Title: DHS, Deoxyhypusine synthase in Arabidopsis thaliana

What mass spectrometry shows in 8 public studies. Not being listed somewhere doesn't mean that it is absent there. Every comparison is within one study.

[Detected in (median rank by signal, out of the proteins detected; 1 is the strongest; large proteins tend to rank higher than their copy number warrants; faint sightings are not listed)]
  seedling — rank 2800 of 5000 (5 studies, 2400 to 4400)
  seed — rank 3900 of 7800 (1 study)
  whole plant — rank 4200 of 8500 (2 studies, 2900 to 5500)

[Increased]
  carbon starvation vs control with carbon [Arabidopsis thaliana Col-0 plants]: 1.9x (n=4)
  carbon starvation vs control with carbon, in atg5 knockout [Arabidopsis thaliana plants]: 1.9x (n=4)
  carbon starvation vs control with carbon, in atg8 nine-gene mutant [Arabidopsis thaliana plants]: 3.3x (n=4)